Title: Complex III assembly factor LYRM7 (LYRM7), Sus scrofa

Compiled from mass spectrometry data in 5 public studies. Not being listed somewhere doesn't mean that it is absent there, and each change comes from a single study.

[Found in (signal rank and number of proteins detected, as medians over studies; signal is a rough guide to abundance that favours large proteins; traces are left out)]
sperm | no. 1100 of 1700 (1 study)
heart left ventricle | no. 1700 of 3500 (1 study)
pancreatic ductal organoids | no. 3900 of 8300 (1 study)
pancreas | no. 3800 of 6000 (1 study)
longissimus dorsi muscle | no. 3500 of 5100 (1 study)